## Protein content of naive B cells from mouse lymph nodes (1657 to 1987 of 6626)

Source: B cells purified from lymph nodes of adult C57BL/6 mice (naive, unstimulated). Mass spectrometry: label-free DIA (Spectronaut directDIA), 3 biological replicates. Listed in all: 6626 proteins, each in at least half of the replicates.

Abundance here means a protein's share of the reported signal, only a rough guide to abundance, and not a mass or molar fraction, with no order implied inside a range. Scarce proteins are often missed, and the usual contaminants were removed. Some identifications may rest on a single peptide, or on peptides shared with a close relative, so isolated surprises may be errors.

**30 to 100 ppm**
* Abcb7, Iron-sulfur clusters transporter ABCB7, mitochondrial
* Abcd1, ATP-binding cassette sub-family D member 1
* Abi3, ABI gene family member 3
* Acaca, Acetyl-CoA carboxylase 1
* Acap2, Arf-GAP with coiled-coil, ANK repeat and PH domain-containing protein 2
* Acp1, Low molecular weight phosphotyrosine protein phosphatase
* Adprs, ADP-ribosylhydrolase ARH3
* Afg3l2, Mitochondrial inner membrane m-AAA protease component AFG3L2
* Agk, Acylglycerol kinase, mitochondrial
* Ahcyl2, Putative adenosylhomocysteinase 3
* Aimp2, Aminoacyl tRNA synthase complex-interacting multifunctional protein 2
* Ak3, GTP:AMP phosphotransferase AK3, mitochondrial
* Akr1b10, G5Aldo-keto reductase family 1, member B10 (aldose reductase)
* Akt1, RAC-alpha serine/threonine-protein kinase
* Aldh4a1, Delta-1-pyrroline-5-carboxylate dehydrogenase, mitochondrial
* Aldoc, Fructose-bisphosphate aldolase C
* Alkbh5, RNA demethylase ALKBH5
* Ankhd1, E9Ankyrin repeat and KH domain containing 1
* Ankrd13a, Ankyrin repeat domain-containing protein 13A
* Anxa2, Annexin A2
* Apool, MICOS complex subunit Mic27
* Arfgef2, Brefeldin A-inhibited guanine nucleotide-exchange protein 2
* Arglu1, Arginine and glutamate-rich protein 1
* Arhgap15, Rho GTPase-activating protein 15
* Arhgap9, Q8Rho GTPase activating protein 9
* Arhgef7, Rho guanine nucleotide exchange factor 7
* Arid2, AT-rich interactive domain-containing protein 2
* Arih1, E3 ubiquitin-protein ligase ARIH1
* Arl8b, ADP-ribosylation factor-like protein 8B
* Ash2l, Set1/Ash2 histone methyltransferase complex subunit ASH2
* Ass1, Argininosuccinate synthase
* Atad2b, E9ATPase family, AAA domain containing 2B
* Atm, Serine-protein kinase ATM
* Atp5f1e, ATP synthase F(1) complex subunit epsilon, mitochondrial
* Atp5mk, ATP synthase F(0) complex subunit k, mitochondrial
* Atp6v0d1, V-type proton ATPase subunit d 1
* Atp6v1e1, V-type proton ATPase subunit E 1
* Atp6v1h, V-type proton ATPase subunit H
* Babam2, BRISC and BRCA1-A complex member 2
* Bag6, Large proline-rich protein BAG6
* Banf1, Barrier-to-autointegration factor
* Bax, Apoptosis regulator BAX
* Birc6, Dual E2 ubiquitin-conjugating enzyme/E3 ubiquitin-protein ligase BIRC6
* Bles03, UPF0696 protein C11orf68 homolog
* Blk, Tyrosine-protein kinase Blk
* Bop1, Ribosome biogenesis protein BOP1
* Brd2, Bromodomain-containing protein 2
* Bri3bp, BRI3-binding protein
* Bysl, Bystin
* Cab39, Calcium-binding protein 39
* Casp6, Caspase-6
* Cbl, E3 ubiquitin-protein ligase CBL
* Cc2d1b, Coiled-coil and C2 domain-containing protein 1B
* Ccdc22, Coiled-coil domain-containing protein 22
* Ccdc47, PAT complex subunit CCDC47
* Cdc40, Pre-mRNA-processing factor 17
* Cdkn1b, Cyclin-dependent kinase inhibitor 1B
* Cept1, Choline/ethanolaminephosphotransferase 1
* Chd2, Chromodomain-helicase-DNA-binding protein 2
* Chmp1b1, Charged multivesicular body protein 1B1
* Chmp2a, Charged multivesicular body protein 2a
* Cisd1, CDGSH iron-sulfur domain-containing protein 1
* Clasp2, CLIP-associating protein 2
* Cops3, COP9 signalosome complex subunit 3
* Cpt2, Carnitine O-palmitoyltransferase 2, mitochondrial
* Csde1, Cold shock domain-containing protein E1
* Csnk2b, Casein kinase II subunit beta
* Ctdp1, RNA polymerase II subunit A C-terminal domain phosphatase
* Ctr9, RNA polymerase-associated protein CTR9 homolog
* Cul1, Cullin-1
* Cyba, Cytochrome b-245 light chain
* Cyp4f3, Cytochrome P450 4F3
* Cyth1, Cytohesin-1
* Dbt, Lipoamide acyltransferase component of branched-chain alpha-keto acid dehydrogenase complex, mitochondrial
* Ddx27, Probable ATP-dependent RNA helicase DDX27
* Decr1, 2,4-dienoyl-CoA reductase [(3E)-enoyl-CoA-producing], mitochondrial
* Dennd1c, DENN domain-containing protein 1C
* Dguok, Deoxyguanosine kinase, mitochondrial
* Dhrs4, Dehydrogenase/reductase SDR family member 4
* Dhx30, ATP-dependent RNA helicase DHX30
* Dhx8, ATP-dependent RNA helicase DHX8
* Dip2b, Disco-interacting protein 2 homolog B
* Dnajb1, DnaJ homolog subfamily B member 1
* Dnajc2, DnaJ homolog subfamily C member 2
* Dpp9, Dipeptidyl peptidase 9
* Dync1i2, Cytoplasmic dynein 1 intermediate chain 2
* Ebna1bp2, Probable rRNA-processing protein EBP2
* Eif4g3, Eukaryotic translation initiation factor 4 gamma 3
* Elob, Elongin-B
* Eral1, GTPase Era, mitochondrial
* Erlin2, Erlin-2
* Esyt2, Extended synaptotagmin-2
* Exosc2, Exosome complex component RRP4
* Exosc5, Exosome complex component RRP46
* Exosc9, Exosome complex component RRP45
* Fam50a, Protein FAM50A
* Fgd3, FYVE, RhoGEF and PH domain-containing protein 3
* Fkbp2, Peptidyl-prolyl cis-trans isomerase FKBP2
* Fkbp5, Peptidyl-prolyl cis-trans isomerase FKBP5
* Fxr1, RNA-binding protein FXR1
* Fyn, Tyrosine-protein kinase Fyn
* Galk2, N-acetylgalactosamine kinase
* Ganc, Neutral alpha-glucosidase C
* Gapvd1, GTPase-activating protein and VPS9 domain-containing protein 1
* Gatad2a, Transcriptional repressor p66 alpha
* Gbp6, Guanylate-binding protein 6
* Ggct, Gamma-glutamylcyclotransferase
* Gnai3, Guanine nucleotide-binding protein G(i) subunit alpha-3
* Gnas, Guanine nucleotide-binding protein G(s) subunit alpha isoforms short
* Gnl2, Nucleolar GTP-binding protein 2
* Gnl3, Guanine nucleotide-binding protein-like 3
* Grap, GRB2-related adapter protein
* Gsdmd, Gasdermin-D
* Gtf2f1, General transcription factor IIF subunit 1
* Gtpbp1, GTP-binding protein 1
* H1-0, Histone H1.0
* Heatr5b, HEAT repeat-containing protein 5B
* Hectd3, E3 ubiquitin-protein ligase HECTD3
* Herc1, E9HECT and RLD domain containing E3 ubiquitin protein ligase family member 1
* Hibch, 3-hydroxyisobutyryl-CoA hydrolase, mitochondrial
* Hm13, Signal peptide peptidase
* Hmgn5, High mobility group nucleosome-binding domain-containing protein 5
* Hnrnph3, D3Heterogeneous nuclear ribonucleoprotein H3
* Hpf1, Histone PARylation factor 1
* Hsd17b4, Peroxisomal multifunctional enzyme type 2
* Hspa14, Heat shock 70 kDa protein 14
* Hspa4l, Heat shock 70 kDa protein 4L
* Htatsf1, 17S U2 SnRNP complex component HTATSF1
* Htra2, Serine protease HTRA2, mitochondrial
* Htt, Huntingtin
* Ifit3, Interferon-induced protein with tetratricopeptide repeats 3
* Il4i1, L-amino-acid oxidase
* Ino80, Chromatin-remodeling ATPase INO80
* IntS13, Integrator complex subunit 13
* Ints4, Integrator complex subunit 4
* Isoc1, Isochorismatase domain-containing protein 1
* Itpa, Inosine triphosphate pyrophosphatase
* Iws1, Protein IWS1 homolog
* Lap3, Cytosol aminopeptidase
* Larp7, La-related protein 7
* Lipe, Hormone-sensitive lipase
* Lrch1, Leucine-rich repeat and calponin homology domain-containing protein 1
* Lsm14a, Protein LSM14 homolog A
* Lypla1, Acyl-protein thioesterase 1
* Man2a1, Alpha-mannosidase 2
* Map1s, Microtubule-associated protein 1S
* Mapk3, Mitogen-activated protein kinase 3
* Mark2, Serine/threonine-protein kinase MARK2
* Mat2b, Methionine adenosyltransferase 2 subunit beta
* Matk, Megakaryocyte-associated tyrosine-protein kinase
* Mcmbp, Mini-chromosome maintenance complex-binding protein
* Mcts1, Malignant T-cell-amplified sequence 1
* Mdc1, Mediator of DNA damage checkpoint protein 1
* Mdn1, A2Midasin
* Mdp1, Magnesium-dependent phosphatase 1
* Metap2, Methionine aminopeptidase 2
* Mfap1a/Mfap1b, Microfibrillar-associated protein 1A
* Mideas, E9Q2Mitotic deacetylase associated SANT domain protein
* Mtor, Serine/threonine-protein kinase mTOR
* Myo9b, Unconventional myosin-IXb
* Nae1, NEDD8-activating enzyme E1 regulatory subunit
* Ncbp3, Nuclear cap-binding protein subunit 3
* Ncoa5, Nuclear receptor coactivator 5
* Ndufa12, NADH dehydrogenase [ubiquinone] 1 alpha subcomplex subunit 12
* Ndufs5, NADH dehydrogenase [ubiquinone] iron-sulfur protein 5
* Ndufs7, NADH dehydrogenase [ubiquinone] iron-sulfur protein 7, mitochondrial
* Nek9, Serine/threonine-protein kinase Nek9
* Nelfb, Negative elongation factor B
* Nipsnap3b, Protein NipSnap homolog 3B
* Nisch, Nischarin
* Nit1, Deaminated glutathione amidase
* Nit2, Omega-amidase NIT2
* Nop16, Nucleolar protein 16
* Nop9, Nucleolar protein 9
* Nploc4, Nuclear protein localization protein 4 homolog
* Nrf1, Nuclear respiratory factor 1
* Nt5c3a, Cytosolic 5'-nucleotidase 3A
* Nudt16, U8 snoRNA-decapping enzyme
* Nup85, Nuclear pore complex protein Nup85
* Ociad1, OCIA domain-containing protein 1
* Osbp, Oxysterol-binding protein 1
* Papss1, Bifunctional 3'-phosphoadenosine 5'-phosphosulfate synthase 1
* Parp9, Protein mono-ADP-ribosyltransferase PARP9
* Paxbp1, PAX3- and PAX7-binding protein 1
* Pbdc1, Protein PBDC1
* Pccb, Propionyl-CoA carboxylase beta chain, mitochondrial
* Pcnt, Pericentrin
* Pde12, 2',5'-phosphodiesterase 12
* Pdlim2, PDZ and LIM domain protein 2
* Pelp1, Proline-, glutamic acid- and leucine-rich protein 1
* Pepd, Xaa-Pro dipeptidase
* Pgrmc2, Membrane-associated progesterone receptor component 2
* Phip, PH-interacting protein
* Phpt1, 14 kDa phosphohistidine phosphatase
* Picalm, Phosphatidylinositol-binding clathrin assembly protein
* Pik3c3, Phosphatidylinositol 3-kinase catalytic subunit type 3
* Pik3cd, Phosphatidylinositol 4,5-bisphosphate 3-kinase catalytic subunit delta isoform
* Pik3r1, Phosphatidylinositol 3-kinase regulatory subunit alpha
* Pin4, Peptidyl-prolyl cis-trans isomerase NIMA-interacting 4
* Pip4k2b, Phosphatidylinositol 5-phosphate 4-kinase type-2 beta
* Plekho2, Pleckstrin homology domain-containing family O member 2
* Plgrkt, Plasminogen receptor (KT)
* Plin3, Perilipin-3
* Pogz, Pogo transposable element with ZNF domain
* Polr2g, DNA-directed RNA polymerase II subunit RPB7
* Por, NADPH--cytochrome P450 reductase
* Ppa2, Inorganic pyrophosphatase 2, mitochondrial
* Ppp1r21, Protein phosphatase 1 regulatory subunit 21
* Ppp1r8, Nuclear inhibitor of protein phosphatase 1
* Ppp2r5d, Q7Serine/threonine-protein phosphatase 2A 56 kDa regulatory subunit
* Ppp4r3a, Serine/threonine-protein phosphatase 4 regulatory subunit 3A
* Ppp5c, Serine/threonine-protein phosphatase 5
* Ppp6r3, Serine/threonine-protein phosphatase 6 regulatory subunit 3
* Prkaa1, 5'-AMP-activated protein kinase catalytic subunit alpha-1
* Pycr2, Pyrroline-5-carboxylate reductase 2
* Qki, KH domain-containing RNA-binding protein QKI
* QNG1, Queuosine 5'-phosphate N-glycosylase/hydrolase
* Rab3gap1, Rab3 GTPase-activating protein catalytic subunit
* Rad23a, UV excision repair protein RAD23 homolog A
* Rad50, DNA repair protein RAD50
* Rae1, mRNA export factor
* Rbbp6, E3 ubiquitin-protein ligase RBBP6
* Rbm26, RNA-binding protein 26
* Rbm27, RNA-binding protein 27
* Rbm28, RNA-binding protein 28
* Rbm6, Q5MKIAA4015 protein
* Rer1, Protein RER1
* Rfc1, Replication factor C subunit 1
* Rfc2, Replication factor C subunit 2
* Rfc3, Replication factor C subunit 3
* Rfc5, Replication factor C subunit 5
* Rftn1, Raftlin
* Rfx1, MHC class II regulatory factor RFX1
* Rfx5, DNA-binding protein Rfx5
* Rgs14, Regulator of G-protein signaling 14
* Ric8a, Chaperone Ric-8A
* Rock2, Rho-associated protein kinase 2
* Rpl39, Large ribosomal subunit protein eL39
* Rpl7l1, Large ribosomal subunit protein uL30-like 1
* Rprd2, Regulation of nuclear pre-mRNA domain-containing protein 2
* Rps27, Small ribosomal subunit protein eS27
* Rrp9, U3 small nucleolar RNA-interacting protein 2
* Rsu1, Ras suppressor protein 1
* Sbf1, Myotubularin-related protein 5
* Sbno1, Protein strawberry notch homolog 1
* Scly, Selenocysteine lyase
* Sec16a, Protein transport protein Sec16A
* Sec23ip, SEC23-interacting protein
* Sec61g, Protein transport protein Sec61 subunit gamma
* Serpinc1, Antithrombin-III
* Sf3b4, Splicing factor 3B subunit 4
* Sh3bgrl, Adapter Sh3bgrl
* Shmt1, Serine hydroxymethyltransferase, cytosolic
* Slc25a1, Tricarboxylate transport protein, mitochondrial
* Slc44a2, Choline transporter-like protein 2
* Slfn5, Schlafen family member 5
* Slk, STE20-like serine/threonine-protein kinase
* Smarcb1, SWI/SNF-related matrix-associated actin-dependent regulator of chromatin subfamily B member 1
* Smndc1, Survival of motor neuron-related-splicing factor 30
* Sp140, Q6Sp140 nuclear body protein
* Spcs1, Signal peptidase complex subunit 1
* Srm, Spermidine synthase
* Srprb, Signal recognition particle receptor subunit beta
* Srsf9, Serine/arginine-rich splicing factor 9
* Stap1, Signal-transducing adaptor protein 1
* Stk17b, Serine/threonine-protein kinase 17B
* Sts, Steryl-sulfatase
* Supt4h1a, Transcription elongation factor SPT4-A
* Surf6, Surfeit locus protein 6
* Syne3, Nesprin-3
* Sypl1, Synaptophysin-like protein 1
* Tbc1d15, TBC1 domain family member 15
* Tbcb, Tubulin-folding cofactor B
* Tbcd, Tubulin-specific chaperone D
* Tbl3, Transducin beta-like protein 3
* Tes, Testin
* Tf, Serotransferrin
* Tfip11, Tuftelin-interacting protein 11
* Them6, Protein THEM6
* Thoc1, THO complex subunit 1
* Tia1, Cytotoxic granule associated RNA binding protein TIA1
* Timm44, Mitochondrial import inner membrane translocase subunit TIM44
* Timm50, Mitochondrial import inner membrane translocase subunit TIM50
* Tiprl, TIP41-like protein
* Tmsb10, Thymosin beta-10
* Tmx1, Thioredoxin-related transmembrane protein 1
* Tnpo3, Transportin-3
* Toe1, Target of EGR1 protein 1
* Tomm40, Mitochondrial import receptor subunit TOM40 homolog
* Tp53bp1, TP53-binding protein 1
* Traf3ip3, TRAF3-interacting JNK-activating modulator
* Trappc8, A0A286Trafficking protein particle complex 8
* Trim25, E3 ubiquitin/ISG15 ligase TRIM25
* Trim34a, E3 ubiquitin-protein ligase TRIM34A
* Ttpal, Alpha-tocopherol transfer protein-like
* Tut1, Speckle targeted PIP5K1A-regulated poly(A) polymerase
* Txndc17, Thioredoxin domain-containing protein 17
* Ube2t, Ubiquitin-conjugating enzyme E2 T
* Ube3a, Ubiquitin-protein ligase E3A
* Ubxn1, UBX domain-containing protein 1
* Ufl1, E3 UFM1-protein ligase 1
* Unc93b1, Protein unc-93 homolog B1
* Uqcr10, Cytochrome b-c1 complex subunit 9
* Uqcrb, Cytochrome b-c1 complex subunit 7
* Utp18, U3 small nucleolar RNA-associated protein 18 homolog
* Utp20, Small subunit processome component 20 homolog
* Utp6, U3 small nucleolar RNA-associated protein 6 homolog
* Uvssa, UV-stimulated scaffold protein A
* Vapb, Vesicle-associated membrane protein-associated protein B
* Virma, Protein virilizer homolog
* Vps11, Vacuolar protein sorting-associated protein 11 homolog
* Vps16, Vacuolar protein sorting-associated protein 16 homolog
* Vps29, Vacuolar protein sorting-associated protein 29
* Vps35l, VPS35 endosomal protein-sorting factor-like
* Vps36, Vacuolar protein-sorting-associated protein 36
* Vps39, Vam6/Vps39-like protein
* Vti1b, Vesicle transport through interaction with t-SNAREs homolog 1B
* Washc2, WASH complex subunit 2
* Washc4, WASH complex subunit 4
* Wdr12, Ribosome biogenesis protein WDR12
* Wdr36, Q3WD repeat domain 36
* Wdr44, WD repeat-containing protein 44
* Ybx3, Y-box-binding protein 3
* Zc3h11a, Zinc finger CCCH domain-containing protein 11A
* Zc3h14, Zinc finger CCCH domain-containing protein 14
* Zc3h18, Zinc finger CCCH domain-containing protein 18
* Zc3h4, Zinc finger CCCH domain-containing protein 4
* Zcchc8, Zinc finger CCHC domain-containing protein 8
* Zmynd8, A2Zinc finger, MYND-type containing 8
* Znf318, Zinc finger protein 318
* Zzef1, Zinc finger ZZ-type and EF-hand domain-containing protein 1